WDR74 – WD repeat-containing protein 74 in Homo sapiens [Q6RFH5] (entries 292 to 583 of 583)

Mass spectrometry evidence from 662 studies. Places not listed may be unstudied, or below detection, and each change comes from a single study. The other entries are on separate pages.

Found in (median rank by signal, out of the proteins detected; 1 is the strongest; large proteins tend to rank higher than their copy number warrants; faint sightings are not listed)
• Ewing sarcoma cells — #3500 of 7300 (1 study)
• A673 cells — #3200 of 5900 (2 studies, 2100 to 4300)
• breast tumor — #2800 of 4600 (1 study)
• SCaBER cells — #3000 of 5400 (1 study)
• KM12SM cells — #3400 of 6700 (1 study)
• mesenchymal stem cells — #3400 of 6900 (2 studies, 3300 to 3600)
• CD4+ CAR-T cells — #3000 of 5100 (1 study)
• THP-1 macrophages — #3100 of 5500 (3 studies, 3000 to 4300)
• NT2-D1 cells — #2900 of 4800 (1 study)
• Ewing sarcoma xenograft tumors (Homo sapiens with Mus musculus) — #3100 of 5600 (1 study)
• tumor pericytes — #3100 of 5600 (1 study)
• A549 cells (Homo sapiens with Simian adenovirus Y25 with Severe acute respiratory syndrome coronavirus 2) — #3400 of 6400 (1 study)
• Caco-2 cells (Homo sapiens with Severe acute respiratory syndrome coronavirus 2) — #3000 of 5100 (4 studies, 2300 to 3600)
• iPSC-derived cardiac cells — #3500 of 6800 (1 study)
• 143B cells — #2900 of 4500 (1 study)
• BeWo b30 cells — #2700 of 4000 (1 study)
• pelvis — #3200 of 5400 (1 study)
• HFFF-TERT fibroblasts (Homo sapiens with Human betaherpesvirus 5) — #3800 of 7800 (1 study)
• WM239A cells — #3600 of 7200 (1 study)
• HPAC cells — #3400 of 6100 (1 study)
• KM12C cells — #3600 of 6800 (1 study)
• QBI-293 cells — #3600 of 7000 (1 study)
• CD34+ hematopoietic stem/progenitor cells — #3600 of 7000 (1 study)
• HaCaT cells (Homo sapiens with Human alphaherpesvirus 1) — #3300 of 5800 (1 study)
• HPNE cells — #3100 of 4900 (1 study)
• iPSC-derived cardiomyocyte differentiation culture — #2900 of 4400 (1 study)
• breast — #3400 of 5900 (1 study)
• NCI-H23 cells — #3200 of 5400 (2 studies, 1600 to 4900)
• lymphoma cell lines — #4200 of 9100 (1 study)
• jejunal enteroids — #3600 of 6700 (1 study)
• cerebral organoids — #3500 of 6100 (2 studies, 2900 to 4100)
• iPSC-derived astrocytes — #3700 of 6900 (3 studies, 660 to 4200)
• A549 cells (Homo sapiens with Influenza B virus) — #3200 of 5300 (1 study)
• mammary xenograft tumor (Homo sapiens with Mus musculus) — #4000 of 8100 (1 study)
• AC16 cells — #3600 of 6500 (2 studies, 2600 to 4600)
• pluripotent stem cells — #3400 of 5600 (1 study)
• peripheral blood AML blasts — #3300 of 5500 (1 study)
• peripheral blood leukemia cells — #3400 of 5600 (3 studies, 3300 to 3700)
• CD4+CCR6+ T cells — #3200 of 5000 (1 study)
• SW1990 cells — #3800 of 7000 (1 study)
• SCC13 cells — #3000 of 4400 (1 study)
• brain endothelial cells — #4200 of 8500 (1 study)
• aortic endothelial cells — #4200 of 8600 (1 study)
• N/TERT keratinocytes — #3100 of 4700 (1 study)
• Capan-2 cells — #3200 of 4900 (1 study)
• bone marrow mesenchymal stem cells — #3900 of 7100 (1 study)
• MCF7 and T47D cells — #4000 of 7400 (1 study)
• glioblastoma cells — #3400 of 5400 (2 studies, 2300 to 4500)
• retinal pigment epithelium — #4000 of 7100 (1 study)
• pancreatic duct-like organoids — #3300 of 5000 (2 studies, 2600 to 4000)
• ARPE-19 cells — #3800 of 6600 (2 studies, 3000 to 4600)
• Ishikawa cells — #3900 of 6800 (1 study)
• SK-N-SH cells (Homo sapiens with Severe acute respiratory syndrome coronavirus 2) — #3200 of 4600 (1 study)
• kidney tubular epithelial cells — #4500 of 9200 (1 study)
• ovarian tumor — #4100 of 7300 (1 study)
• liver metastasis — #4000 of 7000 (1 study)
• HPAF-II cells — #3400 of 4900 (1 study)
• valve interstitial cells — #4200 of 7600 (1 study)
• neural stem cells — #4400 of 8400 (2 studies, 4300 to 4600)
• astrocytes (Homo sapiens with Human immunodeficiency virus 1 with Severe acute respiratory syndrome coronavirus 2) — #3600 of 5600 (1 study)
• Merkel cell carcinoma xenograft tumor (Homo sapiens with Mus musculus) — #5000 of 11000 (1 study)
• lung endothelial cells — #4500 of 8500 (1 study)
• lung — #4800 of 9800 (2 studies, 4700 to 4900)
• trophoblast stem cells — #3600 of 5200 (2 studies, 3000 to 4100)
• TT cells — #4400 of 8100 (1 study)
• colorectal cancer organoids — #3900 of 6300 (2 studies, 3500 to 4400)
• HFF-1 cells (Homo sapiens with Human betaherpesvirus 5) — #3500 of 5100 (1 study)
• kidney endothelial cells — #4600 of 8500 (1 study)
• dermal fibroblasts — #3800 of 5900 (3 studies, 3100 to 5600)
• 1BR3-hTERT cells — #4300 of 7400 (1 study)
• induced neurons — #4400 of 7600 (3 studies, 2600 to 5300)
• DKFZ-BT40 cells — #3800 of 5600 (1 study)
• endothelial colony forming cells — #4700 of 8300 (1 study)
• colorectal tumor — #5100 of 10000 (1 study)
• skin organoid epidermis — #4300 of 7100 (1 study)
• iPSC-derived dopaminergic neurons — #4800 of 8800 (1 study)
• A-498 cells — #4400 of 7400 (1 study)
• LNCaP AI cells — #4200 of 6700 (1 study)
• cardiac organoids — #4200 of 6600 (1 study)
• colon organoids — #4500 of 7500 (1 study)
• BT-20 cells — #4700 of 8100 (1 study)
• astrocytes (Homo sapiens with Severe acute respiratory syndrome coronavirus 2) — #3900 of 5600 (1 study)
• THP-1 macrophages (Homo sapiens with Vaccinia virus) — #4500 of 7200 (1 study)
• BT-549 cells — #4500 of 7200 (2 studies, 4200 to 4700)
• vertebra — #4000 of 5700 (1 study)
• liver endothelial cells — #4900 of 8400 (1 study)
• cultured adipocytes — #4100 of 6000 (1 study)
• hepatic stellate cells — #4300 of 6400 (1 study)
• blood outgrowth endothelial cells — #4900 of 8300 (1 study)
• lung adenocarcinoma cells — #4500 of 7100 (2 studies, 3200 to 5900)
• pericytes (Homo sapiens with Severe acute respiratory syndrome coronavirus 2) — #4300 of 6500 (1 study)
• HFFF2 cells (Homo sapiens with Human betaherpesvirus 5) — #4400 of 6800 (1 study)
• pericytes (Homo sapiens with Human immunodeficiency virus 1 with Severe acute respiratory syndrome coronavirus 2) — #4300 of 6500 (1 study)
• cardiac endothelial cells — #5000 of 8400 (1 study)
• iPSC-derived midbrain progenitor cells — #4400 of 6700 (1 study)
• osteoblasts — #4600 of 7100 (1 study)
• GSC456 glioblastoma stem cells — #4600 of 7000 (1 study)
• fibroblasts (Homo sapiens with human cytomegalovirus) — #4500 of 6600 (1 study)
• iPSC-derived macrophages — #5300 of 9100 (1 study)
• lentoid bodies — #5200 of 8700 (1 study)
• melanoma — #4800 of 7300 (1 study)
• mesangial cells — #4700 of 6800 (1 study)
• foreskin fibroblasts — #4800 of 7200 (1 study)
• patient-derived tumoroids — #4600 of 6600 (1 study)
• KCNR cells — #5300 of 8700 (1 study)
• medulloblastoma — #5100 of 7700 (2 studies, 4500 to 5600)
• IMR-90 cells — #5100 of 7500 (1 study)
• Mast97 cells — #5700 of 8700 (1 study)
• MAST109 cells — #5700 of 8700 (1 study)
• medulloblastoma tumor — #5600 of 8300 (1 study)

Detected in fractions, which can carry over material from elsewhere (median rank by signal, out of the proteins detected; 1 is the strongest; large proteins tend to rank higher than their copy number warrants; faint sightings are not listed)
• H1299 cells, nuclear inclusions — #220 of 3300 (1 study)
• HCT116 cells, nucleoli — #220 of 970 (1 study)
• NCI-H358 tumoroids, extracellular matrix extract — #390 of 2500 (1 study)
• RPE1 cells, chromatin — #580 of 4600 (1 study)
• HEK293 cells, chromatin — #580 of 4500 (1 study)
• U2OS cells, chromatin — #510 of 3100 (1 study)
• KBM-7 cells, chromatin — #550 of 3200 (1 study)
• foreskin fibroblasts, nucleus — #760 of 4500 (1 study)
• HCT116 cells, nucleus — #730 of 3700 (2 studies, 370 to 1100)
• Huh7 cells, nucleus — #900 of 4200 (1 study)
• HEK293 cells, Sarkosyl-soluble fraction — #900 of 3300 (1 study)
• iPSC-derived cardiac fibroblast matrix, decellularized extracellular matrix — #1300 of 5700 (1 study)
• engineered vascular tissue, ECM-enriched extract (guanidine) — #1600 of 7800 (1 study)
• naive pluripotent stem cells, chromatin — #1400 of 5600 (1 study)
• fibroblasts, nucleus (Homo sapiens with Murine respirovirus) — #1700 of 6600 (1 study)
• fibroblasts, nucleus — #1700 of 6600 (1 study)

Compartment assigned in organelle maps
• nucleus — U2OS cells, NCI-H1568 cells, NCI-H1975 cells, NCI-H727 cells, Flp-In 293 cells, SGBS preadipocytes, iNeurons, CFBE41o- cells

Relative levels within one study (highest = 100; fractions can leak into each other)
• induced pluripotent stem cells 100, embryoid bodies 80, foreskin fibroblasts 38
• embryonic stem cells 100, embryoid bodies 62, foreskin fibroblasts 51
• RS4;11 cells 100, KG-1a cells 84, Kasumi-1 cells 82, KG-1 cells 75, down to THP-1 cells 30
• G-361 cells 100, A375 cells 91, RPMI-7951 cells 78, SK-MEL-3 cells 66, down to SK-MEL-1 cells 43
• KYSE-270 cells 100, SU.86.86 cells 88, COR-L24 cells 29, TT cells 17
• HCT116 cells 100, U2OS cells 68, RPE1 cells 41, HEK293T cells 36
• HLE cells 100, HepG2 cells 93, PH5CH hepatocytes 74, HuH-6 cells 74, down to SNU-387 cells 33
• BLM cells 100, SK-MEL-147 cells 99, K562 cells 86, LPS141 cells 77, down to MCF7 cells 28
• AsPC-1 cells 100, Panc 10.05 cells 82, MIA PaCa-2 cells 64, PANC-1 cells 55, down to SW1990 cells 45
• HLE cells 100, HepG2 cells 92, PH5CM-LTb1 cells 89, PH5CH cells 74, down to SNU-387 cells 32
• CaOV3 cells 100, ES-2 cells 90, NIH:OVCAR-3 cells 87, JHOC-5 cells 83, down to KURAMOCHI cells 30
• MOLM-16 cells 100, K562 cells 79, NOMO-1 cells 47
• fractions of HEK293T cells: microsomes 100, REEP5-positive ER membrane vesicles 43, whole 29

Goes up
• riboflavin-deficient vs 1 µM riboflavin medium, 96 h — human A375 melanoma cells — 1.7-fold (n=5)
• CR-1-31-B (10 nM, 36 h) vs DMSO — BRAF-inhibitor-resistant human A375R melanoma cells selected with PLX4032 — 1.6-fold (n=4)
• EBV infection (2 days) vs uninfected — primary B cells isolated from human peripheral blood and cultured — 1.8-fold (n=3)
• EBV infection (4 days) vs uninfected — primary B cells isolated from human peripheral blood and cultured — 1.3-fold (n=3)
• TNFa-mix vs untreated — human Caco-2 cells — 2.2-fold (n=6)
• ancestral SARS-CoV-2 (7 days) vs not infected — human Calu-3 lung adenocarcinoma cells — 1.4-fold (n=3)
• alpha variant SARS-CoV-2 (7 days) vs not infected — human Calu-3 lung adenocarcinoma cells — 1.5-fold (n=3)
• hypoxia (1% O2, 1 week) vs normoxia (21% O2) — human HEK293 wild-type cells — 1.6-fold (n=3)
• MG132 vs DMSO in complete medium — human HEK293T cells — 1.6-fold (n=4)
• MG132 vs DMSO in cysteine-free medium — human HEK293T cells — 1.6-fold (n=4)
• narciclasine (24 h) vs DMSO — human HMC3 microglial cells — 1.7-fold (n=3)
• MERS-CoV infection (24 h) vs mock — human Huh7 hepatoma cells — 1.5-fold (n=3)
• FAM134A/B/C, TEX264 and CCPG1 quintuple knockout vs wild type — day-12 induced neurons derived from human H9 embryonic stem cells — 1.4-fold (n=3)
• iPSC 201B7 vs parental dermal fibroblasts — human induced pluripotent stem cells 201B7 vs human dermal fibroblasts HDF1388 in culture — 2.4-fold (n=3)
• passage 0 vs day 17 of differentiation — human induced pluripotent stem cells differentiated into keratinocytes in culture — 1.6-fold (n=5)
• day 5 vs day 3 of doxycycline-induced NGN3 differentiation — human NGN3-inducible iPSC-derived neurons (NGN3m line) differentiated in culture — 1.6-fold (n=3)
• day 7 of differentiation vs day 0 iPSCs — human Ff-I01 iPSCs differentiated into hepatocyte-like cells in 2D culture — 1.4-fold (n=3)
• activation for 6 h vs unstimulated — human Jurkat T cells — 1.6-fold (n=3)
• chronic BRAF-inhibitor resistant vs parental, both DMSO-treated — human K029A melanoma cells — 1.3-fold (n=3)
• 25% cell-free amniotic fluid vs none, both with TGFb — human LX2 hepatic stellate cells — 1.5-fold (n=3)
• stimulation (anti-CD3/CD28, IL-12, IL-18, 18 h) vs IL-2 only — IL-2 expanded human MAIT cells isolated from blood and cultured — 2.2-fold (n=4)
• FGF2 (24 h) vs control — human MCF-7 breast cancer cells — quantified only in FGF2 24 h (n=3)
• tamoxifen-resistant (TAMR) vs parental, both serum-starved and unstimulated — human MCF7 breast cancer cells — 1.5-fold (n=3)
• 12 h after enzymatic dissociation vs undissociated monolayer — human induced pluripotent stem cell-derived retinal pigment epithelium monolayers — 1.3-fold (n=3)
• TBXT-inhibiting DARPin D4 vs control DARPin E3_5, both with non-targeting sgRNA — human UM-Chor1 chordoma cells expressing Cas9 — 1.6-fold (n=3)
• etoposide-resistant WERI-ETOR vs parental WERI-RB1 — human WERI-RB1 retinoblastoma cells — 2-fold (n=5)

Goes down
• 6 Gy irradiation (48 h) vs untreated, in PBRM1 knockout cells — human 1BR3-hTERT immortalized fibroblasts — 1.5-fold (n=2)
• gefitinib (48 h) vs untreated, both with control siRNA — human A431 epidermoid carcinoma cells — 1.3-fold (n=3)
• PR8 wild-type influenza A virus infection vs mock — human A549 cells — 1.5-fold (n=6)
• PR8 virus with NS1 F103/M106 infection vs mock — human A549 cells — 1.6-fold (n=6)
• RTCB knockout vs non-targeting control, both pre-treated with interferon alpha — human A549 lung adenocarcinoma cells pre-treated with interferon alpha — 1.8-fold (n=4)
• osteogenic induction for 14 days vs growth medium (day 0), mock control cells — human ASC/TERT1 adipose-derived mesenchymal stem cells carrying an empty vector — 1.7-fold (n=3)
• osteogenic induction for 14 days vs growth medium (day 0), control shRNA cells — human ASC/TERT1 adipose-derived mesenchymal stem cells carrying a control shRNA vector — 1.5-fold (n=3)
• BT-549 triple-negative breast cancer cells vs non-tumorigenic MCF-10A cells — human BT-549 breast cancer cells vs human MCF-10A breast epithelial cells — 1.6-fold (n=9)
• day 25 vs day 0 of differentiation — human cerebral organoids derived from stem cells — 1.6-fold (n=4)
• day 43 vs day 0 of differentiation — human cerebral organoids derived from stem cells — 1.8-fold (n=4)
• day 70 vs day 0 of differentiation — human cerebral organoids derived from stem cells — 2.3-fold (n=4)
• day 120 vs day 0 of differentiation — human cerebral organoids derived from stem cells — 2.2-fold (n=4)
• cortical organoids (IDMA medium) vs undifferentiated iPSCs — 10-week cortical organoids differentiated from human induced pluripotent stem cells vs human induced pluripotent stem cells (UCLiOO017-A-1 line) — 13-fold (n=3)
• STM METTL3 inhibitor vs DMSO — cultured human cells — 1.3-fold (n=4)
• embryoid body differentiation vs undifferentiated stem cells — embryoid bodies differentiated from human H9 embryonic stem cells vs human H9 embryonic stem cells — 1.3-fold (n=3)
• embryoid body differentiation vs undifferentiated stem cells — embryoid bodies differentiated from human HS980 embryonic stem cells vs human HS980 embryonic stem cells — 1.6-fold (n=3)
• orthochromatic stage vs polychromatophilic stage — FACS-sorted erythroid cells from in vitro differentiation of human CD34+ hematopoietic stem and progenitor cells — 1.8-fold (n=4)
• gefitinib-resistant HCC827/GR vs parental HCC827 — human HCC827 lung adenocarcinoma cells — 1.8-fold (n=3)
• TGFB1 (10 ng/mL, 48 h) vs untreated — human HCCLM3 hepatocellular carcinoma cells — 1.5-fold (n=3)
• MRPS27 knockout vs wild type — human HEK293 cells — 1.6-fold (n=4)
• chronic heat stress 39 °C for 4 days vs 37 °C, wild type — human HEK293T cells — 1.5-fold (n=3)
• chronic heat stress 39 °C for 1 day vs 37 °C, Hsp90β knockout — human HEK293T cells — 1.6-fold (n=3)
• chronic heat stress 39 °C for 4 days vs 37 °C, Hsp90β knockout — human HEK293T cells — 1.6-fold (n=3)
• 14 days on 3D PDMS scaffolds vs day 0 — CD34-positive hematopoietic stem cells from mobilized peripheral blood of healthy donors, expanded in vitro — 1.8-fold (n=4)
• HK83 Δtle5 Δglh vs wild-type HK83, both with A. actinomycetemcomitans JP2 — immortalized human gingival keratinocyte HGEK-16 cells — 1.9-fold (n=6)
• sodium butyrate (0.5 mM, 5 days) vs undifferentiated — human HL-60 clone 15 cells — 1.7-fold (n=4)
• sodium butyrate plus IL-5 (5 days) vs undifferentiated — human HL-60 clone 15 cells — 1.9-fold (n=4)
• miR-940 overexpression vs control pre-miR transfection — human HT-1080 fibrosarcoma cells — 1.9-fold (n=4)
• ionizing radiation-induced senescence vs proliferating cells — human hTERT RPE-1 retinal pigment epithelial cells — 2.7-fold (n=4)
• day 7 vs day 0 of differentiation — human imBMEP-A immortalized bone marrow erythroid progenitor cells — 5.2-fold (n=8)
• Inflachromene (5 days) vs untreated — proliferative early-passage human IMR90 lung fibroblasts — 1.9-fold (n=3)
• DMAG-17 (3 days) vs untreated — proliferative early-passage human IMR90 lung fibroblasts — 1.6-fold (n=3)
• induced hepatocytes vs iPSCs, both control — induced hepatocytes differentiated from human iPSCs in culture vs human induced pluripotent stem cells — quantified only in iPSC control (n=5)
• Ngn2-induced neurons (18 days) vs hiPSCs — human hiPSC-derived Ngn2-induced neurons vs human hiPSCs — 3.4-fold (n=2)
• differentiation time point 10 vs time point 1 — human iPSC-derived NGN2-induced glutamatergic neurons — 3.5-fold (n=2)
• day 1 vs day 0 of neuronal differentiation — H9 human embryonic stem cells differentiating into induced neurons by NGN2 induction — 1.7-fold (n=2)
• day 2 vs day 0 of neuronal differentiation — H9 human embryonic stem cells differentiating into induced neurons by NGN2 induction — 2.8-fold (n=2)
• day 4 vs day 0 of neuronal differentiation — H9 human embryonic stem cells differentiating into induced neurons by NGN2 induction — 2.9-fold (n=2)
• day 6 vs day 0 of neuronal differentiation — H9 human embryonic stem cells differentiating into induced neurons by NGN2 induction — 3.2-fold (n=2); this study has 3 more such comparisons
• day 7 of neuronal induction vs undifferentiated iPSCs — human iPSC-derived cells carrying doxycycline-inducible NGN2, cultured feeder-free — 3.3-fold (n=3)
• day 14 of neuronal induction vs undifferentiated iPSCs — human iPSC-derived cells carrying doxycycline-inducible NGN2, cultured feeder-free — 3.2-fold (n=3)
• day 60 vs day 5 of maturation, cTnC D65A mutant — human iPSC-derived cardiomyocytes — 3.4-fold (n=3)
• day 17 of differentiation vs day 0 — human induced pluripotent stem cells differentiated into keratinocytes in culture — 4.5-fold (n=5)
• day 7 of neuronal differentiation vs undifferentiated iPSCs — human KOLF2.1J iPSCs differentiated into neurons in culture — 2.7-fold (n=5)
• day 10 of neuronal differentiation vs undifferentiated iPSCs — human KOLF2.1J iPSCs differentiated into neurons in culture — 4.3-fold (n=5)
• day 14 of neuronal differentiation vs undifferentiated iPSCs — human KOLF2.1J iPSCs differentiated into neurons in culture — 5.6-fold (n=5)
• day 21 of neuronal differentiation vs undifferentiated iPSCs — human KOLF2.1J iPSCs differentiated into neurons in culture — 6.3-fold (n=5)
• day 28 of neuronal differentiation vs undifferentiated iPSCs — human KOLF2.1J iPSCs differentiated into neurons in culture — 6.1-fold (n=5)
• day 3 vs day 0 of doxycycline-induced NGN3 differentiation — human NGN3-inducible iPSC-derived neurons (NGN3m line) differentiated in culture — 1.8-fold (n=3)
• day 11 of differentiation vs day 0 iPSCs — human Ff-I01 iPSCs differentiated into hepatocyte-like cells in 2D culture — 1.3-fold (n=3)
• day 13 of differentiation vs day 0 iPSCs — human Ff-I01 iPSCs differentiated into hepatocyte-like cells in 2D culture — 1.4-fold (n=3)
• day 21 of differentiation vs day 0 iPSCs — human Ff-I01 iPSCs differentiated into hepatocyte-like cells in 2D culture — 1.8-fold (n=3)
• apical-out suspension culture vs Matrigel culture, both in differentiation medium for 6 days — human jejunal enteroids derived from adult stem cells — 6.3-fold (n=4)
• PMA vs untreated, in SNORD127-inactivated cells — human K562 cells with SNORD127 gene inactivated — 1.6-fold (n=3)
• ATP6V1E1 knockdown vs non-targeting control — lysosomes isolated by Lyso-IP from human K562 CRISPRi cells (total lysosomal extract) — 2.3-fold (n=3)
• LNCaP prostate cancer cells vs benign RWPE-1 cells, both in MEM — human LNCaP prostate cancer cells vs human RWPE-1 benign prostate epithelial cells — 1.8-fold (n=3)
• 10 nM R1881 vs ethanol vehicle — human LNCaP cells grown in charcoal-stripped serum medium — 1.7-fold (n=3)
• day 15 of differentiation vs day 0, wild type — human LUHMES cells differentiated towards neurons in culture — 7.9-fold (n=3)
• STARD7 shRNA knockdown vs control shRNA — human MCF7 breast cancer cells — 1.6-fold (n=3)
• palbociclib (7 days) vs DMSO, in serum-containing medium — human MDA-MB-231 breast cancer cells — 2.1-fold (n=2)
• palbociclib (7 days) vs DMSO, serum-free medium for the last 24 h — human MDA-MB-231 breast cancer cells — 1.7-fold (n=3)
• actinomycin D (18 h) vs untreated — human MDA-MB-231 breast cancer cells — 1.6-fold (n=5)
• MDA-MB-231 triple-negative breast cancer cells vs non-tumorigenic MCF-10A cells — human MDA-MB-231 breast cancer cells vs human MCF-10A breast epithelial cells — 2.2-fold (n=9)
• day 21 neural stem cells vs day 0 iPSCs — 3D neural stem cell spheroids derived from human SBAD2 iPSCs by neural induction vs human SBAD2 induced pluripotent stem cells — 1.7-fold (n=5)
• 500 nM brequinar (24 h) vs DMSO — human PaTu-8902 pancreatic cancer cells — 1.3-fold (n=3)
• 5 uM brequinar (24 h) vs DMSO — human PaTu-8902 pancreatic cancer cells — 1.6-fold (n=3)
• 500 nM brequinar (7 days) vs DMSO — human PaTu-8902 pancreatic cancer cells — 1.6-fold (n=3)
• 5 uM brequinar (7 days) vs DMSO — human PaTu-8902 pancreatic cancer cells — 1.4-fold (n=3)
• 5 uM brequinar (24 h) vs DMSO — human PaTu-8988T pancreatic cancer cells — 2.1-fold (n=3)
• PC3 prostate cancer cells vs benign RWPE-1 cells, both in MEM — human PC3 prostate cancer cells vs human RWPE-1 benign prostate epithelial cells — 1.6-fold (n=3)
• day 3 vs day 0 of neuronal induction, 2D culture — human ReNcell neural stem cells differentiated into neurons — 2.3-fold (n=2)
• day 8 vs day 0 of neuronal induction, 2D culture — human ReNcell neural stem cells differentiated into neurons — 3.1-fold (n=2)
• day 18 vs day 0 of neuronal induction, 2D culture — human ReNcell neural stem cells differentiated into neurons — 2.8-fold (n=2)
• day 3 vs day 0 of neuronal induction, 3D culture — human ReNcell neural stem cells differentiated into neurons — 1.9-fold (n=2); this study has 2 more such comparisons
• palbociclib 6 days vs 2 days — human RPE1 cells arrested in G1 with palbociclib — 1.4-fold (n=3)
• palbociclib alone (enlarged) vs palbociclib plus Torin1 for 6 days — human RPE1 cells arrested in G1 with palbociclib — 1.3-fold (n=3)
• CTCF degradation by IAA (48 h) vs untreated — human SEM B-cell acute lymphoblastic leukemia cells carrying an auxin-inducible degron on CTCF — 1.4-fold (n=3)
• differentiated vs undifferentiated, wild type — human SH-SY5Y neuroblastoma cells — 1.7-fold (n=3)
• FT671 vs DMSO, undifferentiated — human SH-SY5Y neuroblastoma cells — 1.9-fold (n=3)
• retinoic acid in 3% FBS for 6 days vs undifferentiated — human SH-SY5Y neuroblastoma cells — 2-fold (n=3)
• 8 days vs 0 min of differentiation — human pluripotent stem cells differentiating into cerebral organoids — 1.4-fold (n=4)
• hypoxia vs normoxia, both at pH 6.4 — human SW1222 colorectal cancer cells — 2-fold (n=3)
• oxaliplatin vs untreated, both with OGT knockdown — human SW620 colorectal cancer cells — 11-fold (n=3)
• 40 nM bis-HTE-dd-cGAMP for 18 h vs untreated — human THP-1 monocytic cells — 1.7-fold (n=4)
• PMA-differentiated M0 macrophages vs undifferentiated THP-1 monocytes — PMA-differentiated human THP-1 macrophages vs human THP-1 cells — 1.6-fold (n=3)
• 2% DMSO vs N2B27 medium without DMSO — human naive pluripotent stem cells differentiated in 2D culture toward trophectoderm — 2.2-fold
• EL133 vs Bardoxolone — human U2OS cells — 1.5-fold (n=4)

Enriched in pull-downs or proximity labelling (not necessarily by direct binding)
• guanidine-extracted ECM-enriched fraction vs tissue lysis buffer soluble fraction — engineered vascular tissues (fibrin-based 3D hydrogels) from primary human aortic smooth muscle cells, deglycosylated — 17-fold (n=7)
• anti-IGF2BP3 pull-down vs control IgG, DMSO vehicle — anti-IGF2BP3 or control IgG immunoprecipitates from human HCT116 cells — 19-fold (n=3)
• anti-IGF2BP3 pull-down vs control IgG, tunicamycin — anti-IGF2BP3 or control IgG immunoprecipitates from human HCT116 cells — 18-fold (n=3)
• UTP4-GFP pull-down vs control — anti-GFP pull-downs from human HCT116 cells — 4-fold (n=3)
• GTPBP4-GFP pull-down vs untagged control — GFP-trap pull-downs from human HCT116 cells — 3.2-fold (n=3)
• RPN11-biotin pull-down vs untagged wild-type control, not crosslinked — streptavidin pull-downs from human HCT116 cells — quantified only in RPN11 bait (n=2)
• wild-type HA-N-MYC pull-down vs control pull-down — anti-HA pull-downs from human HEK293 cells — quantified only in WT N-MYC (n=2)
• P44L HA-N-MYC pull-down vs control pull-down — anti-HA pull-downs from human HEK293 cells — quantified only in P44L N-MYC (n=2)
• APEX2-ULK1 vs APEX2 alone, both with non-targeting siRNA — APEX2 proximity-labelling streptavidin pull-downs from human HEK293 Flp-In T-REx cells — 3.8-fold (n=3)
• APEX2-ULK1 vs APEX2 alone, both with FIP200 siRNA — APEX2 proximity-labelling streptavidin pull-downs from human HEK293 Flp-In T-REx cells — 5.4-fold (n=3)
• nucleosome pull-down vs empty beads — streptavidin-bead pull-downs from human HEK293T cell lysate — quantified only in nucleosome (n=3)
• chromatosome (unmodified H1.2) pull-down vs empty beads — streptavidin-bead pull-downs from human HEK293T cell lysate — quantified only in chromatosome unmodified (n=3)
• Flag-YTHDC1 pull-down vs empty vector pull-down — anti-FLAG pull-downs from human HEK293T cells — 5-fold (n=3)
• biotinylated TNF pulldown vs unlabeled TNF control — TNF receptor complexes pulled down with TNF from human melanoma cells — 2.6-fold (n=3)
• PPP4R3A-Venus vs Venus alone, V5 control cells, untreated — affinity purifications from human OVCAR5 cells — quantified only in V5 R3A (n=3)
• TurboID-TRIM52 pull-down vs TurboID-EGFP pull-down, both with epoxomicin — streptavidin pull-downs of biotinylated proteins from human RKO cells expressing TurboID-TRIM52 vs streptavidin pull-downs of biotinylated proteins from human RKO cells expressing TurboID-EGFP — 3.8-fold (n=3)
• MXP probe pull-down vs DMSO beads — pull-downs from lysates of BRCA1-corrected human UWB1.289 ovarian cancer cells — quantified only in Corrected MXP (n=2)
• MXP probe pull-down vs negative-control probe MXP-NC — pull-downs from lysates of BRCA1-corrected human UWB1.289 ovarian cancer cells — quantified only in Corrected MXP (n=2)

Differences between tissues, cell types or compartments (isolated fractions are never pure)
• nucleus vs cytosol, resting cells — Homo sapiens CD4+ T cells — 2.4-fold higher (n=3)
• FOXJ1-positive vs FOXJ1-negative epithelium — laser-microdissected epithelial cells from human fallopian tube lesions and high-grade serous carcinoma — 1.5-fold lower (n=25)
• fibroblasts vs iPSCs — Homo sapiens — 2.6-fold lower (n=3)
• foreskin fibroblasts vs H9 embryonic stem cells — Homo sapiens — 1.6-fold lower (n=3)
• foreskin fibroblasts vs HS980 embryonic stem cells — Homo sapiens — 2-fold lower (n=3)
• nuclear fraction vs cytoplasmic fraction — Homo sapiens HEK293F cells — quantified only in nucleus input (n=4)
• microsomes vs cell lysate — human HEK293T cells expressing cleavable epitope-tagged REEP5 — 2.4-fold higher (n=3)
• KURAMOCHI vs NIHOVCAR3 cells — Homo sapiens — 2.9-fold lower (n=6)
• KURAMOCHI vs CAOV3 cells — Homo sapiens — 3.3-fold lower (n=6)

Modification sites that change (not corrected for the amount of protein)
• S361 phosphorylation (Q6RFH5): 10% serum (10 min) vs untreated — human cardiac myocytes (HCM) in culture — 2.4-fold higher (n=4)
• S361 phosphorylation (Q6RFH5): 10% serum (10 min) vs untreated — human DLD-1 cells — 2.2-fold higher (n=4)
• S361 phosphorylation (Q6RFH5): 10% serum (10 min) vs untreated — human HaCaT cells — 2.7-fold higher (n=4)
• S361 phosphorylation (Q6RFH5): Salmonella infection (30 min) vs uninfected — human HCT116 cells — 1.6-fold higher (n=3)
• S361 phosphorylation (Q6RFH5): Salmonella infection for 2 h vs 30 min — human HCT116 cells — 2.1-fold lower (n=3)
• S361 phosphorylation (Q6RFH5): 10% serum (10 min) vs untreated — human MIA PaCa-2 cells — 2.6-fold higher (n=4)
• S361 phosphorylation (Q6RFH5): 10% serum (10 min) vs untreated — human ML-1 cells — 1.7-fold higher (n=4)
• S361 phosphorylation (Q6RFH5): USP7 inhibitor (2 h) vs untreated — human retinal pigment epithelial cells — 2.3-fold higher (n=3)
• S361 phosphorylation (Q6RFH5): USP7 inhibitor (4 h) vs untreated — human retinal pigment epithelial cells — 2-fold higher (n=2)
• S361 phosphorylation (Q6RFH5): okadaic acid vs untreated — human retinal pigment epithelial cells — 1.9-fold higher (n=3)
• S361 phosphorylation (Q6RFH5): LB-100 (4 µM, 12 h) vs untreated — human SW-480 colorectal adenocarcinoma cells — 7.1-fold higher (n=4)
• T383 phosphorylation (Q6RFH5): MRTX1257 (24 h) vs DMSO — human MIA PaCa-2 pancreatic cancer cells — 1.3-fold lower (n=4)